**TOX3 TOX high mobility group box family member 3, Homo sapiens**

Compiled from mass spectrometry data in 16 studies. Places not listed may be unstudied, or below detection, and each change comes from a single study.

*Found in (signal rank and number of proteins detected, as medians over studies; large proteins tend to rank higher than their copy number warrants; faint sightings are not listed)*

  Flp-In T-REx 293 cells  no. 2300 of 8300 (1 study)
  BT-474 cells  no. 4200 of 8000 (2 studies, 3400 to 5100)
  induced pluripotent stem cells  no. 4800 of 7700 (1 study)
  colorectal tumor  no. 5800 of 10000 (1 study)
  HepG2 cells  no. 5500 of 8200 (3 studies, 3500 to 5800)

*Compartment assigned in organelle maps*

  nucleus  NCI-H727 cells
  nuclear outer membrane-endoplasmic reticulum membrane network  HEK293 cells

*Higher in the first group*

  early-stage non-small cell lung cancer tumours | large cell neuroendocrine carcinoma vs adenocarcinoma | 2.1-fold (n=10)
  human SW620 colorectal adenocarcinoma cells vs human SW480 colorectal adenocarcinoma cells | SW620 vs SW480 cells | 4.6-fold (n=3)

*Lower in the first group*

  human HepG2 cells | JMJD5 (KDM8) knockout vs wild type | 2.4-fold (n=3)
  early-stage non-small cell lung cancer tumours | squamous cell carcinoma vs adenocarcinoma | 2.1-fold (n=32)
  early-stage non-small cell lung cancer tumours | large cell carcinoma vs adenocarcinoma | 1.5-fold (n=22)
  human NCI-H660 cells | compound T (48 h) vs DMSO | 1.8-fold (n=3)
  human RPE1 cells arrested in G1 with palbociclib | palbociclib 6 days vs 2 days | 1.4-fold (n=3)
  human VL-17A cells (HepG2 derivative overexpressing alcohol dehydrogenase and CYP2E1) | 100 mM ethanol for 48 h vs untreated | 1.9-fold (n=5)

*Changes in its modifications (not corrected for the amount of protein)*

  K239 acetylation (O15405): human HAP1 cells | MS-275 (3 µM, 24 h) vs untreated | 1.5-fold higher (n=3)
  K239 acetylation (O15405): human HAP1 cells | HDAC3 knockout with catalytically inactive HDAC3 vs wild type | 1.3-fold lower (n=3)